# SRSF3 (Serine/arginine-rich splicing factor 3) in Macaca mulatta

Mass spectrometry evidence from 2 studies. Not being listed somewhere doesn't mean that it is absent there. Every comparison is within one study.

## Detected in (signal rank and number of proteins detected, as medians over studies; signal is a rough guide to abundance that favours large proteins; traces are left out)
- primary visual cortex | no. 380 of 1200 (1 study)
- entorhinal cortex | no. 540 of 1300 (1 study)

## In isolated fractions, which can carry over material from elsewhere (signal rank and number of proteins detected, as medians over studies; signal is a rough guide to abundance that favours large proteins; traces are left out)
- prefrontal cortex, heat-stable fraction | no. 260 of 1200 (1 study)